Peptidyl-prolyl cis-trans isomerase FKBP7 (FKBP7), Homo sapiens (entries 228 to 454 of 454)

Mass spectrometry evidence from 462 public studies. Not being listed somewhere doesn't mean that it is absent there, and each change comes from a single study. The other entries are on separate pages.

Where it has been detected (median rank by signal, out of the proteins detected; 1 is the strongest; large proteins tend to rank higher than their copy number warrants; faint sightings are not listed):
left ventricle; rank 3400 of 5600 (4 studies, 2700 to 4100)
ovarian tumor; rank 3900 of 7300 (3 studies, 2900 to 4500)
Huh7 cells (Homo sapiens with Severe acute respiratory syndrome coronavirus 2); rank 4000 of 7600 (1 study)
iPSC-derived neurons; rank 4000 of 7500 (2 studies, 3800 to 4100)
D283 Med cells; rank 4500 of 9600 (1 study)
PSN1 cells; rank 4400 of 8900 (1 study)
double-positive cells; rank 3500 of 5800 (1 study)
OPM-2 cells; rank 4200 of 8100 (1 study)
HPNE cells; rank 3300 of 4900 (1 study)
2-cell embryo; rank 3600 of 6100 (1 study)
left atrium; rank 3400 of 5300 (1 study)
THP-1 cells; rank 4000 of 7100 (1 study)
pancreatic islets; rank 3400 of 5200 (2 studies, 2200 to 4600)
HEK293 cells; rank 4000 of 7200 (21 studies, middle half 3400 to 4300)
RKO cells; rank 4000 of 7100 (2 studies, 3600 to 4400)
A549 cells (Homo sapiens with Simian adenovirus Y25 with Severe acute respiratory syndrome coronavirus 2); rank 3800 of 6400 (1 study)
HEK293T cells (Homo sapiens with Severe acute respiratory syndrome coronavirus 2); rank 3400 of 5200 (1 study)
LNCaP AI cells; rank 3900 of 6700 (1 study)
HT-1080 cells; rank 4300 of 8200 (3 studies, 3300 to 4500)
Ishikawa cells; rank 4000 of 6800 (1 study)
KURAMOCHI cells; rank 3400 of 5100 (1 study)
cardiac organoids; rank 3500 of 5100 (2 studies, 2300 to 4600)
A549-ACE2 cells; rank 3800 of 6300 (1 study)
liver metastasis; rank 4100 of 7000 (1 study)
SW480 cells; rank 4400 of 7900 (1 study)
lung tumor; rank 4100 of 6600 (2 studies, 3800 to 4300)
A549-ACE2 cells (Homo sapiens with Severe acute respiratory syndrome coronavirus 2); rank 4000 of 6300 (1 study)
HepG2 cells; rank 4400 of 7800 (12 studies, middle half 3200 to 4800)
Ramos cells; rank 4200 of 6800 (1 study)
leukemic stem/progenitor cells; rank 4500 of 7800 (1 study)
NCI-H2030 cells; rank 4000 of 6200 (1 study)
Huh7 cells (Homo sapiens with MERS coronavirus); rank 4200 of 6900 (1 study)
hESC-derived organoids; rank 4300 of 7200 (1 study)
giant cell tumor of bone cells; rank 4300 of 7000 (1 study)
HMC3 cells; rank 4600 of 8100 (2 studies, 3800 to 5500)
iPSC-derived cardiac cells; rank 4300 of 6800 (1 study)
LPS141 cells; rank 4700 of 8200 (1 study)
A375 cells; rank 4700 of 8100 (3 studies, 2500 to 5500)
HAP1 cells; rank 4500 of 7400 (6 studies, 1400 to 5700)
MFM223 and MDA-MB-231 cells; rank 4400 of 6900 (1 study)
AML cells; rank 4000 of 5700 (1 study)
HCT116 cells; rank 5000 of 9000 (3 studies, 3900 to 5100)
SW1990 cells; rank 4400 of 7000 (1 study)
breast tumor; rank 4300 of 6700 (1 study)
mobilized peripheral blood CD34+ cells; rank 4900 of 8300 (1 study)
K029A cells; rank 4400 of 6600 (1 study)
GAMG cells; rank 4400 of 6600 (1 study)
SW620 cells; rank 4600 of 7200 (2 studies, 4500 to 4600)
A549 cells; rank 4700 of 7700 (8 studies, middle half 4000 to 5300)
Calu-3 cells (Homo sapiens with Severe acute respiratory syndrome coronavirus 2); rank 4700 of 7400 (2 studies, 4300 to 5100)
TT cells; rank 4900 of 8100 (1 study)
MOLM-13 cells; rank 4500 of 6600 (2 studies, 2500 to 6400)
DLD-1 cells; rank 5400 of 9300 (2 studies, 4600 to 6100)
1321N1 cells; rank 5800 of 11000 (1 study)
T-ALL cells; rank 4900 of 7500 (1 study)
prostate cancer organoids; rank 4800 of 7100 (1 study)
Calu-3 cells; rank 4900 of 7400 (1 study)
kidney tubulointerstitium; rank 4700 of 6800 (1 study)
Jurkat cells; rank 5000 of 7700 (3 studies, 2600 to 5600)
medulloblastoma tumor; rank 5300 of 8300 (1 study)
lymphoma cell lines; rank 5600 of 9100 (1 study)
293T cells (Homo sapiens with Severe acute respiratory syndrome coronavirus 2); rank 5100 of 7600 (1 study)
293T cells; rank 5100 of 7600 (1 study)
induced pluripotent stem cells; rank 5100 of 7600 (4 studies, 4200 to 6300)
U937 cells; rank 5000 of 7300 (1 study)
MCF10A cells; rank 5400 of 8300 (2 studies, 4700 to 6100)
LNCaP cells; rank 5700 of 8800 (1 study)
LS180 cells; rank 6400 of 11000 (1 study)
MDA-MB-468 cells; rank 6600 of 11000 (1 study)
Merkel cell carcinoma xenograft tumor (Homo sapiens with Mus musculus); rank 6800 of 11000 (1 study)

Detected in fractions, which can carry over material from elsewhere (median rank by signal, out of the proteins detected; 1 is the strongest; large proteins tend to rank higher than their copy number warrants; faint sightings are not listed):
HEK293T cells, SEC61b-positive ER membrane vesicles; rank 120 of 1700 (1 study)
HEK293T cells, REEP5-positive ER membrane vesicles; rank 360 of 3700 (1 study)
HEK293T cells, microsomes; rank 800 of 5600 (1 study)
engineered vascular tissue, soluble extract; rank 1100 of 8100 (1 study)
fibroblasts, nucleus (Homo sapiens with Murine respirovirus); rank 1000 of 6600 (1 study)
fibroblasts, organelles; rank 1000 of 6700 (1 study)
fibroblasts, organelles (Homo sapiens with Murine respirovirus); rank 1000 of 6700 (1 study)
mesenchymal stromal cells, extracellular vesicles; rank 580 of 2200 (1 study)
neuroblastoma xenograft, plasma membrane; rank 820 of 4300 (1 study)
fibroblasts, nucleus; rank 1000 of 6600 (1 study)
metastatic melanoma tissue, extracellular vesicles; rank 1100 of 6000 (1 study)
fibroblasts, mitochondria-enriched membranes; rank 890 of 3100 (1 study)
IMR-90 cells, soluble fraction; rank 1500 of 7100 (1 study)
SH-SY5Y cells, plasma membrane; rank 1200 of 4600 (1 study)
NGP cells, plasma membrane; rank 1600 of 5500 (1 study)

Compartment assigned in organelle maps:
endoplasmic reticulum; U2OS cells, MRC-5 cells, fibroblasts, HFFF2 cells, HEK293 cells, THP-1 cells, A549 cells

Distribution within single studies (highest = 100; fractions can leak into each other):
bone cancer cell lines 100, soft tissue cancer cell lines 86, autonomic ganglia cancer cell lines 64, skin cancer cell lines 59, down to esophagus cancer cell lines 12
HCC1569 cells 100, BT-549 cells 84, HCC70 cells 75, HCC1187 cells 59, down to SK-BR-3 cells 28
MDA-MB-157 cells 100, HCC1143 cells 28, SUM149PT cells 28, CAL-51 cells 25, down to T47D cells 12
SUM185PE cells 100, BT-549 cells 66, MDA-MB-231 cells 64, HCC2157 cells 37, down to MDA-MB-453 cells 21
hepatic stellate cells 100, liver sinusoidal endothelial cells 10
foreskin fibroblasts 100, embryoid bodies 18, induced pluripotent stem cells 14
foreskin fibroblasts 100, embryoid bodies 61, embryonic stem cells 32
foreskin fibroblasts 100, embryoid bodies 32, embryonic stem cells 28
SK-MEL-3 cells 100, RPMI-7951 cells 96, G-361 cells 34, SH-4 cells 17, down to SK-MEL-1 cells 11
SEM cells 100, TANOUE cells 83, Kasumi-9 cells 75, ALL-PO cells 72, down to CCRF-SB cells 31
foreskin fibroblasts 100
iPSC-derived endothelial cells 100, HUVEC 71, induced pluripotent stem cells 8
RPE1 cells 100, HEK293T cells 89, U2OS cells 79, HCT116 cells 28
SNU-182 cells 100, SNU-387 cells 50, Huh7 cells 27, PLC/PRF/5 cells 19, down to HuH-6 cells 3
SK-MEL-2 cells 100, LPS141 cells 54, NCI-H2030 cells 49, Jurkat cells 29, down to K562 cells 15
cancer-associated fibroblasts culture medium 100, lung cancer cell lines culture medium 36, colorectal cancer cell lines culture medium 35, pancreatic cancer cell lines culture medium 31
SNU-182 cells 100, SNU-387 cells 50, Huh7 cells 27, PLC/PRF/5 cells 19, down to Huh-6 cells 3
astrocytes 100, GIN8 cells 64, GIN28 cells 58, GIN31 cells 31
fractions of neural stem cells: cytosol 100, whole 86, nucleus 33
fractions of HEK293T cells: REEP5-positive ER membrane vesicles 100, microsomes 12, whole 5
fractions of HEK293T cells: SEC61b-positive ER membrane vesicles 100, microsomes 18, whole 7

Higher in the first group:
6 Gy irradiation (48 h) vs untreated, in PBRM1 knockout cells [human 1BR3-hTERT immortalized fibroblasts]: 1.7-fold (n=2)
vemurafenib (24 h) vs untreated [human A375 melanoma cells]: 1.8-fold (n=3)
doxycycline-induced EWSR1-FLI1 knockdown vs untreated [human A673 Ewing sarcoma cells with doxycycline-inducible EWSR1-FLI1 shRNA]: 1.9-fold (n=3)
EBV infection (14 days) vs uninfected [primary B cells isolated from human peripheral blood and cultured]: 2-fold (n=3)
EBV infection (28 days) vs uninfected [primary B cells isolated from human peripheral blood and cultured]: 2.3-fold (n=3)
adipogenic differentiation (14 days) vs undifferentiated [human bone marrow-derived mesenchymal stromal cells expanded in culture]: 1.6-fold (n=5)
100 µM paraquat (24 h) vs untreated [primary human brain microvascular endothelial cells expanded in culture]: 3.7-fold (n=3)
doxycycline-induced EWSR1-FLI1 knockdown vs untreated [human CHLA-10 Ewing sarcoma cells with doxycycline-inducible EWSR1-FLI1 shRNA]: 2.4-fold (n=3)
colorectal cancer vs adenoma [colorectal carcinoma tissue vs colorectal adenoma tissue]: 1.6-fold (n=30)
STM METTL3 inhibitor vs DMSO [cultured human cells]: 1.6-fold (n=4)
embryoid body differentiation vs undifferentiated stem cells [embryoid bodies differentiated from human H9 embryonic stem cells vs human H9 embryonic stem cells]: 1.9-fold (n=3)
doxycycline-induced EWSR1-ERG knockdown vs untreated [human EW-3 Ewing sarcoma cells with doxycycline-inducible EWSR1-ERG shRNA]: 1.6-fold (n=3)
CB039 (24 h) vs DMSO [human HCT-116 colon cancer cells]: 1.8-fold (n=4)
indisulam (24 h) vs DMSO [human HCT116 cells]: 2.3-fold (n=6)
chronic heat stress 39 °C for 4 days vs 37 °C, wild type [human HEK293T cells]: 1.7-fold (n=3)
chronic heat stress 39 °C for 4 days vs 37 °C, Hsp90β knockout [human HEK293T cells]: 1.6-fold (n=3)
ionizing radiation-induced senescence vs proliferating cells [human hTERT RPE-1 retinal pigment epithelial cells]: 2.6-fold (n=4)
replicative senescent vs proliferative [NP-40-insoluble fraction of human IMR90 lung fibroblasts]: 1.6-fold (n=4)
replicative senescent vs proliferative, both ATP-supplemented [NP-40-insoluble fraction of human IMR90 lung fibroblasts]: 1.6-fold (n=4)
Inflachromene (5 days) vs untreated [proliferative early-passage human IMR90 lung fibroblasts]: 1.5-fold (n=3)
DMAG-17 (3 days) vs untreated [proliferative early-passage human IMR90 lung fibroblasts]: 1.6-fold (n=3)
day 2 vs day 0 of neuronal differentiation [H9 human embryonic stem cells differentiating into induced neurons by NGN2 induction]: 1.8-fold (n=2)
day 4 vs day 0 of neuronal differentiation [H9 human embryonic stem cells differentiating into induced neurons by NGN2 induction]: 3-fold (n=2)
day 6 vs day 0 of neuronal differentiation [H9 human embryonic stem cells differentiating into induced neurons by NGN2 induction]: 3.6-fold (n=2)
day 8 vs day 0 of neuronal differentiation [H9 human embryonic stem cells differentiating into induced neurons by NGN2 induction]: 5.1-fold (n=2); this study has 2 more such comparisons
ATG12 knockout vs wild type [human H9 embryonic stem cell-derived induced neurons at day 20 of differentiation]: 1.4-fold (n=4)
penta ER-phagy receptor knockout vs wild type [human H9 embryonic stem cell-derived induced neurons at day 20 of differentiation]: 1.3-fold (n=4)
day 7 of neuronal induction vs undifferentiated iPSCs [human iPSC-derived cells carrying doxycycline-inducible NGN2, cultured feeder-free]: quantified only in Day 7 neurons (n=3)
iPSC-derived endothelial cells (day 21) vs undifferentiated iPSCs [human iPSC-derived endothelial cells vs human induced pluripotent stem cells]: 11-fold (n=3)
day 17 of differentiation vs day 0 [human induced pluripotent stem cells differentiated into keratinocytes in culture]: 2.5-fold (n=5)
day 3 of neuronal differentiation vs undifferentiated iPSCs [human KOLF2.1J iPSCs differentiated into neurons in culture]: 1.9-fold (n=5)
day 10 of neuronal differentiation vs undifferentiated iPSCs [human KOLF2.1J iPSCs differentiated into neurons in culture]: 1.7-fold (n=5)
day 14 of neuronal differentiation vs undifferentiated iPSCs [human KOLF2.1J iPSCs differentiated into neurons in culture]: 2.3-fold (n=5)
day 21 of neuronal differentiation vs undifferentiated iPSCs [human KOLF2.1J iPSCs differentiated into neurons in culture]: 2.8-fold (n=5)
day 28 of neuronal differentiation vs undifferentiated iPSCs [human KOLF2.1J iPSCs differentiated into neurons in culture]: 2-fold (n=5)
day 5 vs day 0 of doxycycline-induced NGN3 differentiation [human NGN3-inducible iPSC-derived neurons (NGN3m line) differentiated in culture]: quantified only in Day 5 (n=3)
day 5 vs day 3 of doxycycline-induced NGN3 differentiation [human NGN3-inducible iPSC-derived neurons (NGN3m line) differentiated in culture]: 2.3-fold (n=3)
day 9 of differentiation vs day 0 iPSCs [human Ff-I01 iPSCs differentiated into hepatocyte-like cells in 2D culture]: 1.7-fold (n=3)
day 11 of differentiation vs day 0 iPSCs [human Ff-I01 iPSCs differentiated into hepatocyte-like cells in 2D culture]: 2.2-fold (n=3)
day 13 of differentiation vs day 0 iPSCs [human Ff-I01 iPSCs differentiated into hepatocyte-like cells in 2D culture]: 2.7-fold (n=3)
day 17 of differentiation vs day 0 iPSCs [human Ff-I01 iPSCs differentiated into hepatocyte-like cells in 2D culture]: 2.4-fold (n=2)
day 21 of differentiation vs day 0 iPSCs [human Ff-I01 iPSCs differentiated into hepatocyte-like cells in 2D culture]: 1.4-fold (n=3)
day 34 vs day 22 of differentiation [kidney organoids differentiated from human induced pluripotent stem cells]: 2.1-fold (n=3)
co-culture with neural progenitor cells vs spheroids alone [human MCF-7 breast cancer cells FACS-sorted from 3D spheroids]: 1.7-fold (n=4)
palbociclib (7 days) vs DMSO, in serum-containing medium [human MDA-MB-231 breast cancer cells]: 2-fold (n=2)
palbociclib (7 days) vs DMSO, serum-free medium for the last 24 h [human MDA-MB-231 breast cancer cells]: 1.8-fold (n=3)
doxycycline-induced EWSR1-FLI1 knockdown vs untreated [human MHH-ES-1 Ewing sarcoma cells with doxycycline-inducible EWSR1-FLI1 shRNA]: 2.1-fold (n=3)
differentiation medium vs proliferation medium [immortalized human skeletal muscle cells (7304.1 line) in differentiation medium vs immortalized human skeletal muscle cells (7304.1 line) in proliferation medium]: quantified only in differentiated control (n=3)
RMC-7977 (168 h) vs DMSO [human PANC-1 pancreatic cancer cells]: 1.9-fold (n=3)
sotorasib plus JWJ-01-306 vs sotorasib alone (3 days) [human pancreatic ductal adenocarcinoma cells]: 1.9-fold (n=3)
sotorasib (5 days) vs DMSO [human pancreatic ductal adenocarcinoma cells]: 2.4-fold (n=3)
JWJ-01-306 (5 days) vs DMSO [human pancreatic ductal adenocarcinoma cells]: 6-fold (n=3)
sotorasib plus JWJ-01-306 vs sotorasib alone (5 days) [human pancreatic ductal adenocarcinoma cells]: 3.4-fold (n=3)
crenolanib vs PDGFB [conditioned medium of human pancreatic stellate cells]: 1.5-fold (n=3)
compound T (48 h) vs DMSO [human PC3 cells]: 2.2-fold (n=3)
doxycycline-induced EWSR1-FLI1 knockdown vs untreated [human POE Ewing sarcoma cells with doxycycline-inducible EWSR1-FLI1 shRNA]: 1.9-fold (n=3)
JNJ-64619178 plus indisulam (96 h) vs DMSO [human PSN1 pancreatic cancer cells]: 1.7-fold (n=8)
ZNF217 knockout vs wild type [human RC-K8 lymphoma cell clones]: 1.7-fold (n=4)
STAU1 knockdown vs control [human RD embryonal rhabdomyosarcoma cells]: 2.1-fold (n=3)
doxycycline-induced EWSR1-FLI1 knockdown vs untreated [human RD-ES Ewing sarcoma cells with doxycycline-inducible EWSR1-FLI1 shRNA]: 2.8-fold (n=3)
retinoic acid then retinoic acid plus TPA in 10% FBS for 6 days vs undifferentiated [human SH-SY5Y neuroblastoma cells]: 1.6-fold (n=3)
differentiation for 10 days vs undifferentiated, wild type [human SH-SY5Y neuroblastoma cells]: 1.7-fold (n=3)
doxycycline-induced EWSR1-FLI1 knockdown vs untreated [human SK-ES-1 Ewing sarcoma cells with doxycycline-inducible EWSR1-FLI1 shRNA]: 1.7-fold (n=3)
4 days vs 0 min of differentiation [human pluripotent stem cells differentiating into cerebral organoids]: 1.7-fold (n=4)
8 days vs 0 min of differentiation [human pluripotent stem cells differentiating into cerebral organoids]: 2-fold (n=4)
Pladienolide B (1.5 nM, 48 h) vs untreated [human SW620 colorectal adenocarcinoma cells]: 1.6-fold (n=3)
MVA infection (12 h) vs mock-infected (12 h) [PMA-differentiated human THP-1 macrophages]: 1.5-fold (n=2)
MVA infection with cytosine arabinoside (12 h) vs mock-infected (12 h) [PMA-differentiated human THP-1 macrophages]: 1.5-fold (n=2)
fibroid vs myometrium [uterine fibroid tissue from women undergoing surgery vs uterine myometrium tissue from women undergoing surgery for uterine fibroids]: 1.4-fold (n=39)

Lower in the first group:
adrenocortical tumour vs normal adrenal tissue [adrenal gland tissue from children]: 1.5-fold (n=32)
cysteine vs untreated [human cultured cells]: 1.5-fold (n=3)
conversion into adipocyte-like cells vs non-converted fibroblasts [normal human dermal fibroblasts cultured in vitro]: 1.6-fold (n=6)
rosiglitazone vs solvent control [adipocytes differentiated in culture from stromal vascular fraction cells of human subcutaneous adipose tissue]: 1.5-fold (n=7)
BRG1 knockout after 8 months vs early time point [human HCT116 colorectal cancer cells]: 1.9-fold (n=2)
MG132 vs DMSO in complete medium [human HEK293T cells]: 1.7-fold (n=4)
MG132 vs DMSO in cysteine-free medium [human HEK293T cells]: 1.9-fold (n=4)
dengue virus 2 infection vs mock, in empty-vector control cells [human Huh7.5 hepatoma cells transduced with lentivirus]: 2.2-fold (n=5)
iPSC 201B7 vs parental dermal fibroblasts [human induced pluripotent stem cells 201B7 vs human dermal fibroblasts HDF1388 in culture]: 14-fold (n=3)
erdafitinib-resistant vs parental [human JMSU1 bladder cancer cells]: 1.7-fold (n=3)
chronic BRAF-inhibitor resistant vs parental, both DMSO-treated [human K029A melanoma cells]: 1.9-fold (n=3)
imatinib-resistant ImR vs parental K562, both drug-free [human K562 chronic myeloid leukemia cells and their imatinib-resistant derivative ImR]: 1.5-fold (n=4)
Melbourne Medium vs conventional DMEM, both in 2D culture [human MDA-MB-231 breast cancer cells]: 1.6-fold (n=4)
formalin-fixed paraffin-embedded vs fresh frozen preservation [WHO grade I meningioma tumour tissue from patients]: 2.3-fold (n=8)
day 59 duct-like organoids vs day 13 pancreatic progenitors [pancreatic cells differentiated in vitro from human embryonic stem cell line HUES8]: 1.3-fold (n=3)
palbociclib alone (enlarged) vs palbociclib plus Torin1 for 6 days [human RPE1 cells arrested in G1 with palbociclib]: 1.8-fold (n=3)
enlarged cells vs contact-inhibited cells, both in palbociclib for 6 days [human RPE1 cells arrested in G1 with palbociclib]: 2.3-fold (n=3)
retinoic acid (7 days) vs vehicle [human SH-SY5Y neuroblastoma cells]: quantified only in vehicle 7 d (n=3)
7 days after wounding vs 1 day after wounding [full-thickness skin biopsies from leg wounds of healthy older adults]: 1.5-fold (n=14)
MZ1-resistant vs parental [human SUM159 breast cancer cells]: 1.5-fold (n=4)
CPSF6 knockdown vs non-silencing control, both at 37 °C [human U-2 OS osteosarcoma cells]: 1.8-fold (n=4)
CPSF6 knockdown vs non-silencing control, both at 32 °C [human U-2 OS osteosarcoma cells]: 1.7-fold (n=4)
CPSF6 knockdown vs non-silencing control, both at 39 °C [human U-2 OS osteosarcoma cells]: 1.9-fold (n=4)
etoposide-resistant WERI-ETOR vs parental WERI-RB1 [human WERI-RB1 retinoblastoma cells]: 1.7-fold (n=5)

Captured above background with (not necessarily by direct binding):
GPER1-APEX2 proximity labelling vs APEX2-NES control [streptavidin pull-downs of biotinylated proteins from human HEK293T cells transiently expressing APEX2 fusion proteins]: quantified only in GPER1-APEX2 (n=3)
GPER1-APEX2 with estradiol vs APEX2-NES control [streptavidin pull-downs of biotinylated proteins from human HEK293T cells transiently expressing APEX2 fusion proteins]: quantified only in GPER1-APEX2 + E2 (n=3)
ER-tag anti-HA IP vs control-tag IP [human HEK293T cells expressing EMC3-mScarlet epitope-tag constructs]: 110-fold (n=3)
IFNAR1-TurboID vs Lyn11-GFP-TurboID, no IFN-α2 [streptavidin pull-downs of biotinylated proteins from human MRC-5/hTERT lung fibroblasts expressing TurboID fusions]: quantified only in IFNAR1 0 min (n=2)
IFNAR1-TurboID vs Lyn11-GFP-TurboID, both with IFN-α2 for 60 min [streptavidin pull-downs of biotinylated proteins from human MRC-5/hTERT lung fibroblasts expressing TurboID fusions]: quantified only in IFNAR1 60 min (n=3)
3D spheres enriched for cancer stem cells vs adherent 2D culture [primary high-grade serous ovarian cancer cells derived from patient ascites and cultured ex vivo]: 1.8-fold (n=10)
HILPDA-TurboID pull-down vs NES-TurboID pull-down [streptavidin pull-downs from human RCC4 clear cell renal carcinoma cells expressing TurboID fusions]: quantified only in HILPDA bait (n=2)

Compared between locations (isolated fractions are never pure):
embryonal carcinoma cells vs foreskin fibroblasts [Homo sapiens]: quantified only in Fibroblasts (n=3)
CAF secretome vs colorectal cancer cell secretome [Homo sapiens culture medium]: 2.9-fold higher (n=9)
cancer-associated fibroblasts vs cancer cell lines [Homo sapiens]: 11-fold higher (n=3)
cultured fibroblasts vs cultured keratinocytes [Homo sapiens]: quantified only in fibroblasts (n=5)
embryonic stem cells vs foreskin fibroblasts [Homo sapiens]: quantified only in Fibroblasts (n=3)
fibroblasts vs iPSCs [Homo sapiens]: 6.9-fold higher (n=3)
foreskin fibroblasts vs H9 embryonic stem cells [Homo sapiens]: 3-fold higher (n=3)
foreskin fibroblasts vs HS980 embryonic stem cells [Homo sapiens]: 3.5-fold higher (n=3)
immortalized HCMEC/D3 cells vs primary HBMVEC [Homo sapiens]: 3.3-fold lower (n=3)
microsomes vs cell lysate [human HEK293T cells expressing cleavable epitope-tagged REEP5]: 2.2-fold higher (n=3)
microsomes vs cell lysate [human HEK293T cells expressing cleavable epitope-tagged SEC61b]: 2.4-fold higher (n=3)
HUVECs vs iPSCs [Homo sapiens]: 8.9-fold higher (n=3)
hiPS cells vs HEK293 cells, both carrying inducible KRAB-dCas9 [Homo sapiens]: 6.5-fold lower (n=3)
nucleus vs whole cell input [human neural stem cells]: 2.6-fold lower (n=4)
nucleus vs cytosol [human neural stem cells]: 2.9-fold lower (n=4)
stroma vs tumor epithelium [Homo sapiens]: 3.5-fold higher (n=15)
subacromial bursa vs supraspinatus tendon [Homo sapiens]: 1.6-fold lower (n=7)
fibroblast-like synoviocytes vs mesenchymal stromal cells [Homo sapiens]: 1.5-fold lower (n=5)

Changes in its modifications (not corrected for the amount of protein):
K70 acetylation (Q9Y680): MS-275 (3 µM, 24 h) vs untreated [human HAP1 cells]: 1.5-fold higher (n=3)
K70 acetylation (Q9Y680): HDAC3 knockout with catalytically inactive HDAC3 vs wild type [human HAP1 cells]: 1.5-fold lower (n=3)